== J domain-containing protein spf31 (spf31), Schizosaccharomyces pombe ==

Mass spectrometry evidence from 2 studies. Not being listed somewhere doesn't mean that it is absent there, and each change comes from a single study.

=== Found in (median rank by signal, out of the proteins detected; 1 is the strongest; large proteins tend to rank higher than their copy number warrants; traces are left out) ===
cultured cells: #2400 of 3600 (1 study)

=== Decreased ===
phosphate-free medium for 8 h vs before starvation — Schizosaccharomyces pombe whole-cell lysates — 1.6-fold
phosphate-free medium for 12 h vs before starvation — Schizosaccharomyces pombe whole-cell lysates — 1.7-fold
phosphate-free medium for 24 h vs before starvation — Schizosaccharomyces pombe whole-cell lysates — 1.9-fold